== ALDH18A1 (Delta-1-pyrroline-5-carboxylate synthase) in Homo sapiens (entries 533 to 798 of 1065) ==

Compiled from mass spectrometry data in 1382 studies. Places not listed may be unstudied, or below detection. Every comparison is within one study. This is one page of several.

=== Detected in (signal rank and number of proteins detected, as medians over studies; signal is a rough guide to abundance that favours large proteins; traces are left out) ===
• BEAS-2B cells	rank 970 of 5100 (2 studies, 900 to 1000)
• EGI-1 cells	rank 1000 of 5800 (1 study)
• retinal pigment epithelium	rank 1100 of 7100 (1 study)
• iPSC-derived neurons	rank 1100 of 6800 (6 studies, 620 to 1700)
• kidney tubulointerstitium	rank 1100 of 6800 (1 study)
• iPSC-derived dopaminergic neurons	rank 1300 of 8800 (1 study)
• adipose-derived stem cells	rank 760 of 3100 (1 study)
• hematopoietic stem cells	rank 810 of 3500 (1 study)
• Ramos cells	rank 920 of 4500 (5 studies, 280 to 1200)
• HFF-1 cells	rank 950 of 4700 (4 studies, 310 to 1200)
• HFE cells	rank 570 of 1700 (1 study)
• PL45 cells	rank 690 of 2500 (1 study)
• A549-ACE2 cells (Homo sapiens with Severe acute respiratory syndrome-related coronavirus)	rank 1000 of 5700 (1 study)
• BT40 cells	rank 950 of 4600 (1 study)
• iPSC-derived skeletal muscle cells	rank 480 of 1200 (1 study)
• colon cancer cells	rank 1100 of 6100 (1 study)
• NCM460 cells	rank 510 of 1300 (1 study)
• MV4-11 cells	rank 1100 of 6300 (6 studies, 580 to 1500)
• SQ20B cells	rank 800 of 3200 (1 study)
• WM239A cells	rank 1200 of 7200 (1 study)
• C1R cells	rank 670 of 2200 (1 study)
• LPS141 cells	rank 1200 of 6600 (1 study)
• LN-229 cells	rank 630 of 2000 (2 studies, 550 to 710)
• primary hepatocytes	rank 1100 of 5400 (2 studies, 1000 to 1100)
• ascending colon	rank 700 of 2300 (1 study)
• peripheral blood AML blasts	rank 1100 of 5500 (1 study)
• SEM cells	rank 1300 of 8100 (1 study)
• ReN-derived astrocytes	rank 710 of 2300 (1 study)
• Huh7 cells (Homo sapiens with Poliovirus)	rank 630 of 1800 (1 study)
• synovial membrane	rank 1200 of 7000 (1 study)
• glioblastoma cells	rank 1200 of 6400 (5 studies, 200 to 2100)
• RPMI-8226 cells	rank 1200 of 6200 (2 studies, 830 to 1500)
• medulloblastoma	rank 1300 of 7700 (2 studies, 1200 to 1500)
• HPAF-II cells	rank 790 of 2700 (3 studies, 640 to 990)
• intracellular in epithelial cells (Pseudomonas aeruginosa with Homo sapiens)	rank 980 of 4200 (1 study)
• HFE145 cells	rank 740 of 2400 (1 study)
• H1688 cells	rank 710 of 2200 (1 study)
• induced regulatory T cells	rank 900 of 3500 (1 study)
• bronchial epithelial cells	rank 930 of 3700 (3 studies, 620 to 1100)
• 3D bone model	rank 880 of 3300 (1 study)
• MCF7-TR cells	rank 540 of 1300 (1 study)
• cortical organoids	rank 1100 of 4900 (4 studies, 500 to 1700)
• HEK293T cells (Homo sapiens with Human immunodeficiency virus 1)	rank 440 of 800 (1 study)
• SCC-25 cells	rank 880 of 3300 (1 study)
• A1847 cells	rank 1000 of 4400 (1 study)
• brain organoids (Homo sapiens with Oropouche virus)	rank 1100 of 5200 (1 study)
• NIH:OVCAR-3 cells	rank 1100 of 4900 (1 study)
• vertebra bone marrow	rank 1200 of 5400 (1 study)
• iPSC-derived neural stem cells (Homo sapiens with Zika virus)	rank 600 of 1500 (1 study)
• SUP-T1 cells	rank 820 of 2700 (2 studies, 640 to 1000)
• honeycomb cyst airway	rank 940 of 3500 (1 study)
• small airway	rank 810 of 2600 (1 study)
• HGEK-16 gingival keratinocytes (Homo sapiens with Aggregatibacter aphrophilus)	rank 910 of 3300 (1 study)
• HaCaT cells	rank 900 of 3200 (8 studies, middle half 700 to 1000)
• EBC-1 cells	rank 1100 of 5000 (2 studies, 790 to 1400)
• Ewing sarcoma cells	rank 1400 of 7300 (1 study)
• iPSC-derived microglia	rank 1300 of 6500 (3 studies, 900 to 1500)
• HGEK-16 gingival keratinocytes (Homo sapiens with Aggregatibacter aphrophilus with Aggregatibacter actinomycetemcomitans)	rank 920 of 3300 (1 study)
• peripheral blood leukemia cells	rank 1200 of 5600 (3 studies, 990 to 1300)
• brown adipocytes	rank 890 of 3100 (1 study)
• iPSC-derived neural stem cells (Homo sapiens with Dengue virus)	rank 620 of 1500 (1 study)
• H1299 cells	rank 1400 of 7300 (3 studies, 600 to 1400)
• stem cell-derived islets	rank 1100 of 4700 (1 study)
• pancreatic tumor epithelium	rank 920 of 3200 (1 study)
• HFF-1 cells (Homo sapiens with Monkeypox virus)	rank 900 of 3000 (1 study)
• SK-BR-3 cells	rank 1200 of 5600 (3 studies, 390 to 2900)
• MNT-1 cells	rank 1200 of 5800 (2 studies, 860 to 1600)
• pancreatic tumor	rank 1200 of 5100 (4 studies, 690 to 1400)
• diffuse intrinsic pontine glioma cells	rank 840 of 2600 (1 study)
• WM-266-4 cells	rank 820 of 2500 (1 study)
• HGEK-16 gingival keratinocytes (Homo sapiens with Aggregatibacter actinomycetemcomitans)	rank 950 of 3300 (1 study)
• HT-1080 cells	rank 1200 of 5000 (5 studies, 350 to 1800)
• medulloblastoma tumor	rank 1500 of 8300 (1 study)
• IMR-32 cells	rank 930 of 3200 (1 study)
• HEK293T cells (Homo sapiens with Human immunodeficiency virus 2)	rank 480 of 820 (1 study)
• testicular peritubular cells	rank 840 of 2600 (2 studies, 810 to 880)
• HMEC-1 cells	rank 970 of 3300 (1 study)
• triple-negative breast cancer cells	rank 800 of 2300 (1 study)
• pancreatic ductal adenocarcinoma xenograft (Homo sapiens with Mus musculus)	rank 890 of 2800 (1 study)
• cytotrophoblast progenitor cells	rank 910 of 2900 (1 study)
• T cells	rank 1100 of 3900 (6 studies, 440 to 1300)
• KGN cells	rank 1100 of 4100 (3 studies, 320 to 1100)
• HLE-B3 cells	rank 1200 of 4600 (1 study)
• bile duct	rank 1200 of 4600 (1 study)
• LN-18 cells	rank 820 of 2300 (1 study)
• DAOY cells	rank 1300 of 5900 (2 studies, 1200 to 1500)
• temporal artery	rank 1100 of 4200 (1 study)
• Huh7 cells (Homo sapiens with Zika virus)	rank 740 of 1800 (1 study)
• 143B cells	rank 1200 of 4500 (1 study)
• THP-1 cells (Homo sapiens with Mycobacterium marinum)	rank 960 of 3100 (1 study)
• MUTZ-3 cells	rank 1100 of 4200 (1 study)
• H1792 cells	rank 940 of 2900 (1 study)
• HSB-2 cells	rank 1000 of 3300 (1 study)
• RT-112 cells	rank 880 of 2600 (2 studies, 220 to 1500)
• HPDE cells	rank 880 of 2500 (1 study)
• oral squamous cell carcinoma	rank 1200 of 4600 (1 study)
• iPSC-derived neural stem cells	rank 680 of 1500 (1 study)
• esophageal epithelium	rank 880 of 2500 (1 study)
• epithelium overlying fibroblastic foci	rank 890 of 2500 (1 study)
• breast cell lines	rank 860 of 2300 (1 study)
• SK-HEP-1 cells	rank 1100 of 3600 (1 study)
• LGG275 astrocytoma cells	rank 1300 of 5300 (1 study)
• MKL-1 cells (Homo sapiens with Merkel cell polyomavirus)	rank 1100 of 3900 (1 study)
• prostate	rank 1200 of 4700 (2 studies, 1100 to 1400)
• low-density neutrophils	rank 1000 of 3200 (1 study)
• cardiac organoids	rank 1300 of 5200 (2 studies)
• pelvis bone marrow	rank 1400 of 5500 (1 study)
• HPAC cells	rank 910 of 2400 (3 studies, 590 to 930)
• kidney organoids	rank 1200 of 4200 (1 study)
• HGEK-16 gingival keratinocytes	rank 1000 of 3100 (1 study)
• mobilized peripheral blood CD34+ cells	rank 1700 of 8300 (1 study)
• cartilage chondrocytes	rank 1000 of 3100 (1 study)
• placental villi (Homo sapiens with Zika virus)	rank 1100 of 3200 (1 study)
• SW1990 cells	rank 1600 of 7000 (1 study)
• OMM2.5 cells	rank 1100 of 3400 (1 study)
• CD34+ bone marrow cells	rank 1200 of 4100 (1 study)
• memory T cells	rank 1400 of 5500 (1 study)
• pancreatic stroma	rank 860 of 2000 (1 study)
• breast	rank 1600 of 6600 (2 studies, 740 to 2400)
• cardiac microtissue	rank 1100 of 3300 (1 study)
• CD8+ T cells	rank 1000 of 2800 (2 studies, 590 to 1400)
• stem cell-derived cardiomyocyte aggregates	rank 1200 of 4000 (1 study)
• CFPAC-1 cells	rank 900 of 2200 (2 studies, 900 to 910)
• naive T cells	rank 1400 of 5400 (1 study)
• placental villi	rank 1100 of 3200 (1 study)
• SK-MEL-239 cells	rank 1300 of 4700 (1 study)
• leukemic stem/progenitor cells	rank 1700 of 7800 (1 study)
• OSU-CLL cells	rank 570 of 840 (1 study)
• BeWo b30 cells	rank 1300 of 4000 (1 study)
• HEL cells	rank 1500 of 5500 (1 study)
• teratoma	rank 1200 of 3400 (1 study)
• patient-derived glioblastoma cells	rank 1300 of 4100 (1 study)
• AGS cells	rank 1400 of 5300 (3 studies, 1400 to 1900)
• duodenum	rank 730 of 1300 (2 studies)
• skin organoid epidermis	rank 1700 of 7100 (1 study)
• bone marrow leukemic blasts	rank 940 of 2200 (1 study)
• naive pluripotent stem cells	rank 1300 of 4300 (1 study)
• chronic lymphocytic leukemia cells	rank 1300 of 3800 (3 studies, 1000 to 2100)
• LM2 cells	rank 1800 of 7400 (1 study)
• double-positive cells	rank 1600 of 5800 (1 study)
• melanoma	rank 1800 of 7300 (3 studies, 660 to 1800)
• iPSC-derived midbrain dopaminergic neurons	rank 1700 of 6800 (2 studies, 1000 to 2400)
• bone marrow mesenchymal progenitor cells	rank 1200 of 3500 (1 study)
• CD4+CCR6+ T cells	rank 1500 of 5000 (1 study)
• kidney tubules	rank 1500 of 5000 (1 study)
• iPSC-derived cortical neurons	rank 1600 of 5500 (2 studies, 1500 to 1600)
• adrenal gland	rank 1700 of 6300 (3 studies, 1300 to 2700)
• adipocytes	rank 1300 of 3700 (2 studies, 410 to 2200)
• pelvis	rank 1600 of 5400 (1 study)
• 2-cell embryo	rank 1700 of 6100 (1 study)
• liver	rank 1500 of 4700 (19 studies, middle half 1200 to 2100)
• tonsil	rank 1600 of 5000 (1 study)
• occipital artery	rank 1400 of 4200 (1 study)
• epidermis of skin equivalent	rank 1300 of 3700 (1 study)
• neurons	rank 1700 of 5800 (1 study)
• Capan-2 cells	rank 1100 of 2400 (3 studies, 920 to 1100)
• kidney cortex	rank 1500 of 4600 (2 studies, 1200 to 1800)
• CaOV3 cells	rank 1600 of 5000 (1 study)
• prostate tumor xenograft	rank 870 of 1500 (1 study)
• SiHa cells	rank 860 of 1400 (1 study)
• hepatocytes	rank 1400 of 3500 (7 studies, 820 to 2000)
• PANC-1 and stellate cell co-culture	rank 1100 of 2200 (1 study)
• hippocampal graft (Homo sapiens with Mus musculus)	rank 2000 of 7600 (1 study)
• cortical neurons	rank 1100 of 2200 (1 study)
• bone marrow reticulocytes	rank 970 of 1700 (1 study)
• iPSC-derived retinal pigment epithelium	rank 2000 of 7600 (1 study)
• kidney	rank 1500 of 3900 (5 studies, 910 to 1600)
• hepatocyte spheroids	rank 1400 of 3200 (3 studies, 1200 to 1800)
• H1944 cells	rank 1200 of 2700 (1 study)
• right atrial appendage	rank 1500 of 3900 (1 study)
• intervertebral disc (Homo sapiens with Mycobacterium tuberculosis)	rank 910 of 1400 (1 study)
• peripheral blood mononuclear cells	rank 1900 of 6100 (4 studies, 420 to 3000)
• skull	rank 1600 of 4200 (2 studies, 1500 to 1700)
• skin	rank 1600 of 4100 (6 studies, 740 to 2300)
• differentiated neurons	rank 1400 of 3200 (1 study)
• NT2-D1 cells	rank 1700 of 4800 (1 study)
• left atrium	rank 1800 of 5300 (1 study)
• AML blasts	rank 1900 of 5800 (2 studies, 1400 to 2300)
• THP-1 macrophages	rank 1800 of 5200 (6 studies, 1100 to 2600)
• right atrium	rank 1800 of 5200 (2 studies)
• skull bone marrow	rank 1700 of 4300 (1 study)
• skin-derived mast cells	rank 1600 of 4100 (1 study)
• fibroblastic foci	rank 1100 of 2000 (2 studies, 820 to 1500)
• prefrontal cortex	rank 2400 of 8500 (1 study)
• thyroid gland	rank 1700 of 4100 (2 studies, 1400 to 2000)
• brain	rank 1900 of 5100 (3 studies, 1500 to 1900)
• gastric tumor tissue	rank 1000 of 1500 (1 study)
• epithelial cells	rank 1400 of 2900 (1 study)
• placenta	rank 1200 of 2100 (2 studies, 700 to 1700)
• thymus	rank 1500 of 3100 (1 study)
• microglia	rank 2300 of 7200 (1 study)
• bronchoalveolar lavage fluid	rank 1800 of 4600 (1 study)
• olfactory mucosa	rank 1600 of 3300 (1 study)
• testis	rank 2100 of 5700 (1 study)
• alveolar type 2 epithelial cells	rank 1400 of 2600 (1 study)
• meningioma	rank 1300 of 2100 (1 study)
• urinary bladder	rank 1900 of 4600 (1 study)
• vertebra	rank 2200 of 5700 (1 study)
• lung	rank 1900 of 4000 (6 studies, 480 to 2500)
• pancreatic tumor stroma	rank 1300 of 1900 (1 study)
• HCT-15 cells	rank 2300 of 5900 (2 studies, 440 to 4100)
• blastocyst	rank 2200 of 5800 (1 study)
• dermis	rank 1500 of 2500 (2 studies, 1100 to 1900)
• skeletal muscle fibers	rank 1700 of 3200 (1 study)
• iPSC-derived macrophages	rank 2000 of 4500 (4 studies, 1500 to 2300)
• Huh-7 Lunet cells	rank 1600 of 2700 (1 study)
• pancreatic cancer cell lines	rank 1800 of 3500 (1 study)
• HepaRG cells	rank 1500 of 2300 (2 studies, 1300 to 1600)
• glioblastoma tumor	rank 1800 of 3100 (1 study)
• blood platelets	rank 1900 of 3700 (2 studies, 1600 to 2200)
• femoral artery	rank 1900 of 3600 (1 study)
• thoracic aorta	rank 2600 of 6800 (1 study)
• platelets	rank 2000 of 3500 (4 studies, 1700 to 2800)
• intrahepatic cholangiocarcinoma cell lines	rank 1700 of 2700 (1 study)
• CD8+ T cell clones	rank 1800 of 2800 (1 study)
• monocyte-derived macrophages	rank 2600 of 5800 (4 studies, 1800 to 3800)
• meninges	rank 1900 of 3100 (1 study)
• Purkinje cells	rank 2000 of 3400 (1 study)
• mammary xenograft tumor (Homo sapiens with Mus musculus)	rank 3200 of 8100 (1 study)
• colon submucosa/wall	rank 1900 of 3000 (1 study)
• pheochromocytoma cells	rank 2100 of 3600 (1 study)
• sonicate fluid	rank 1900 of 2700 (1 study)
• hippocampus	rank 2400 of 4700 (2 studies, 2300 to 2600)
• aortic valve	rank 2300 of 3800 (1 study)
• regulatory T cells	rank 2000 of 3100 (1 study)
• heart left ventricle	rank 3100 of 6800 (2 studies, 2400 to 3700)
• CD3+ T cells	rank 2100 of 3100 (1 study)
• entorhinal cortex	rank 2600 of 4800 (1 study)
• left ventricle	rank 2900 of 5600 (4 studies, 2200 to 3200)
• substantia nigra	rank 2800 of 5000 (2 studies, 2300 to 3200)
• occipital cortex	rank 2400 of 3800 (1 study)
• cerebellum	rank 2500 of 3800 (2 studies, 2400 to 2600)
• temporal cortex	rank 2900 of 5300 (1 study)
• brainstem	rank 2500 of 4000 (1 study)
• CA1 region of hippocampus	rank 2900 of 5300 (1 study)
• heart	rank 2400 of 3600 (2 studies, 1900 to 2900)
• white matter	rank 3400 of 6900 (1 study)
• perirhinal cortex	rank 2900 of 4900 (1 study)
• cerebral cortex	rank 3200 of 5600 (3 studies, 2500 to 3300)
• sperm	rank 3000 of 5000 (3 studies, 2100 to 3900)
• carotid atherosclerotic plaque	rank 2900 of 4400 (1 study)
• subcutaneous adipose tissue	rank 3000 of 4800 (2 studies, 2600 to 3400)
• myocardium	rank 3400 of 6000 (1 study)
• interventricular septum	rank 3600 of 5400 (1 study)

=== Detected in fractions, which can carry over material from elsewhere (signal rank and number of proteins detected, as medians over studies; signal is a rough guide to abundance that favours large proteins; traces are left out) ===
• glioblastoma cells, mitochondria-associated membranes	rank 80 of 7500 (1 study)
• U2OS cells, mitochondria	rank 46 of 2100 (1 study)
• HEK293 cells, mitochondria	rank 60 of 2900 (7 studies, 21 to 210)
• HEK293T cells, mitochondria	rank 59 of 2800 (3 studies, 52 to 65)
• K562 cells, mitochondria	rank 68 of 3100 (1 study)
• fibroblasts, mitochondria	rank 94 of 2300 (1 study)
• HepG2 cells, mitochondria	rank 80 of 1700 (1 study)
• PC-3 cells, membranes	rank 130 of 4600 (1 study)
• HEK293 cells, soluble fraction	rank 140 of 4300 (1 study)
• U2OS cells, mitochondria-enriched membranes	rank 140 of 3900 (1 study)
• LAPC-4 cells, extracellular vesicles	rank 180 of 5600 (1 study)
• HAP1 cells, mitochondria	rank 120 of 2700 (1 study)
• HEK293 cells, nucleoplasm	rank 150 of 3700 (2 studies, 95 to 200)
• fibroblasts, organelles	rank 220 of 6700 (1 study)
• HEK293 cells, polysome fractions 9-10	rank 150 of 2900 (1 study)
• Caco-2 cells, membranes	rank 140 of 2600 (1 study)
• U2OS cells, mitochondrial membranes	rank 180 of 3600 (1 study)
• fibroblasts, nucleus	rank 240 of 6600 (1 study)
• MCF7 cells, membrane and organelle fraction	rank 130 of 1800 (1 study)
• iPSC-derived cortical neurons, insoluble fraction	rank 170 of 3200 (1 study)
• HEK293T cells, polyG inclusions	rank 72 of 520 (1 study)
• MOLM-13 cells, mitochondria	rank 150 of 2100 (1 study)